Neurod6, Neurogenic differentiation factor 6 in Mus musculus

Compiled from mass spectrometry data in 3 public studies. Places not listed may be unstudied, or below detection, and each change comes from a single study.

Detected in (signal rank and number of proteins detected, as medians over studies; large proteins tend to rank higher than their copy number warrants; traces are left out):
* primary neurons [no. 6200 of 9200 (1 study)]

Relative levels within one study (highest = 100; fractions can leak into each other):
* fractions of neural stem cells: nucleus 100, whole 38, cytosol 27

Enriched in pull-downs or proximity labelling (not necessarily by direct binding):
* PSD95 intrabody-TurboID vs control TurboID, wild-type mice, 1 month — biotinylated proteins captured from hippocampal CA1 pyramidal neurons of mice — 2.4× (n=4)

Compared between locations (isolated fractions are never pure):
* nucleus vs whole cell input — mouse neural stem cells — 2.6× higher (n=4)
* nucleus vs cytosol — mouse neural stem cells — 3.5× higher (n=4)

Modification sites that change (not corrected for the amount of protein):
* T56 phosphorylation (P48986): pilocarpine-induced status epilepticus vs mock treatment, both 4 h after, diazepam given to both — hippocampus of adult male C57BL/6N mice — 2.1× lower (n=4)